**RPP0 – Large ribosomal subunit protein uL10 in Saccharomyces cerevisiae**

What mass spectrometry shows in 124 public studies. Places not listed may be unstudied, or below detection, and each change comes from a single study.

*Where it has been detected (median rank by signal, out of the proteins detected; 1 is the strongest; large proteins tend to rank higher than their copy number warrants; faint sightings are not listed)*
- cultured cells  rank 49 of 2800 (97 studies, middle half 32 to 85)
- meiotic cells  rank 61 of 2600 (1 study)
- colonies  rank 87 of 2500 (1 study)
- yeast bread (Triticum aestivum with Saccharomyces cerevisiae)  rank 190 of 1400 (1 study)

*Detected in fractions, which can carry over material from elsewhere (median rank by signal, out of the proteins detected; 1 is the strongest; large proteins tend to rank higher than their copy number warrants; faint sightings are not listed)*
- cultured cells, polysome fraction F4  rank 3 of 810 (1 study)
- cultured cells, heavy polysome fraction F5  rank 3 of 680 (1 study)
- cultured cells, polysome fraction F2 (disomes)  rank 4 of 920 (1 study)
- cultured cells, ribosomes  rank 6 of 1900 (1 study)
- cultured cells, polysome fraction F3  rank 4 of 840 (1 study)
- cultured cells, monosome fraction F1  rank 6 of 1000 (1 study)
- cultured cells, crude membranes  rank 13 of 3500 (1 study)
- cultured cells, size-exclusion fraction 5 (high molecular weight)  rank 7 of 610 (1 study)
- cultured cells, size-exclusion fraction 6 (high molecular weight)  rank 8 of 580 (1 study)
- cultured cells, 78,000 g pellet  rank 21 of 2800 (1 study)
- cultured cells, 24,000 g pellet  rank 24 of 3400 (1 study)
- cultured cells, insoluble fraction  rank 26 of 3000 (2 studies, 18 to 35)
- cultured cells, 12,000 g pellet  rank 33 of 3600 (1 study)
- cultured cells, 6,000 g pellet  rank 39 of 4000 (1 study)
- cultured cells, 1,000 g pellet  rank 39 of 3900 (1 study)
- cultured cells, pellet fraction (high molecular weight complexes)  rank 21 of 830 (1 study)
- cultured cells, 3,000 g pellet  rank 54 of 3900 (1 study)
- cultured cells, cytosol  rank 45 of 2600 (1 study)
- cultured cells, soluble fraction  rank 51 of 2200 (4 studies, 26 to 76)
- cultured cells, nucleus  rank 130 of 3400 (2 studies, 27 to 230)
- cultured cells, carbonate-washed membranes  rank 120 of 2900 (1 study)
- cultured cells, chromatin  rank 190 of 4300 (2 studies, 130 to 250)
- cultured cells, mitochondria  rank 170 of 2800 (5 studies, 45 to 340)
- cultured cells, vacuoles  rank 210 of 1600 (4 studies, 120 to 240)
- cultured cells, ER membranes, Rtn1 immunoisolation  rank 380 of 2300 (1 study)
- cultured cells, ER membranes, Elo3 immunoisolation  rank 370 of 2100 (1 study)

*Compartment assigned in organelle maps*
- ribosome  yeast cells

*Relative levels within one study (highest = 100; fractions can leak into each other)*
- fractions of cultured cells: crude membranes 100, whole 50, carbonate-washed membranes 37, ER membranes, Rtn1 immunoisolation 29
- fractions of cultured cells: 100 kDa filter retentate 100, 30 kDa filter retentate 13, 50 kDa filter retentate 13
- fractions of cultured cells: 78,000 g pellet 100, 24,000 g pellet 38, cytosol 30, 12,000 g pellet 23, down to 6,000 g pellet 16

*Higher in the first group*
- Zeocin vs untreated, in wild-type cells, in chromatin fraction of alpha-factor G1-arrested Saccharomyces cerevisiae cells: 1.3-fold (n=3)
- 0.45 mM H2O2 (15 min) vs untreated, monosome fraction, in sucrose gradient fractions of formaldehyde-crosslinked cytoplasmic extracts from Saccharomyces cerevisiae BY4741 cells: 4.6-fold (n=4)
- 10 mM 3-AT (15 min) vs untreated, monosome fraction, in sucrose gradient fractions of formaldehyde-crosslinked cytoplasmic extracts from Saccharomyces cerevisiae BY4741 cells: 5.9-fold (n=4)
- 2 h recovery vs YPE growth, wild type, in Saccharomyces cerevisiae cells: 1.6-fold (n=3)

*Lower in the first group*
- tunicamycin (4 h) vs untreated, in wild-type Saccharomyces cerevisiae cells grown in SCD medium: 1.9-fold (n=4)
- tunicamycin (4 h) vs untreated, in rpn4 deletion cells, in wild-type Saccharomyces cerevisiae cells grown in SCD medium: 1.6-fold (n=4)
- nitrogen limitation (C/N 30) vs carbon limitation, in Saccharomyces cerevisiae chemostat cultures at dilution rate 0.2 per hour: 1.5-fold (n=2)
- nitrogen limitation (C/N 50) vs carbon limitation, in Saccharomyces cerevisiae chemostat cultures at dilution rate 0.2 per hour: 1.9-fold (n=2)
- nitrogen limitation (C/N 115) vs carbon limitation, in Saccharomyces cerevisiae chemostat cultures at dilution rate 0.2 per hour: 2.2-fold (n=2)
- ups1Δ vs wild type, in Saccharomyces cerevisiae cells grown in synthetic complete glucose medium: 1.5-fold (n=4)
- 8 mM DTT (2 h) vs untreated, in whole-cell homogenate of Saccharomyces cerevisiae (strain SSY122) cells grown in SCD medium: 1.8-fold (n=3)
- ethanol vs glucose as carbon source, wild type, in Saccharomyces cerevisiae cells: 2-fold (n=4)
- prior heat shock vs no heat shock, 1 h glucose starvation, in haploid Saccharomyces cerevisiae cells grown in SCD medium: 1.8-fold (n=4)

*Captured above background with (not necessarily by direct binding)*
- Nhp2-myc pull-down vs control pull-down, in anti-myc immunoprecipitates from Saccharomyces cerevisiae cells: 9.6-fold (n=3)
- Myc-tagged wild-type Stm1 pull-down vs control pull-down, in anti-Myc pull-downs from Saccharomyces cerevisiae cells: 2.1-fold (n=3)
- Stm1 pull-down vs GFP control pull-down, in anti-c-Myc pull-downs from Saccharomyces cerevisiae cells treated with cycloheximide: 22-fold (n=3)
- Stm1 deltaIDR pull-down vs GFP control pull-down, in anti-c-Myc pull-downs from Saccharomyces cerevisiae cells treated with cycloheximide: 17-fold (n=3)
- Prp43-TAP pull-down vs untagged control pull-down, in TAP pull-downs from Saccharomyces cerevisiae BY4741 cells grown in YPD: 4.9-fold (n=4)

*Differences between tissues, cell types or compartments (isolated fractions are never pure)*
- Elo3-isolated ER membranes vs whole cell lysate, in Saccharomyces cerevisiae cells expressing Elo3 bait grown in SCD complete medium: 1.7-fold lower (n=3)
- Rtn1-isolated ER membranes vs whole cell lysate, in Saccharomyces cerevisiae cells expressing Rtn1 bait grown in SCD complete medium: 1.6-fold lower (n=3)

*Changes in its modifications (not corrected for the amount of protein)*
- T126 phosphorylation (P05317): nitrogen starvation vs exponential growth, wild type, in Saccharomyces cerevisiae wild-type cells grown in synthetic dextrose complete medium: 1.6-fold higher (n=6)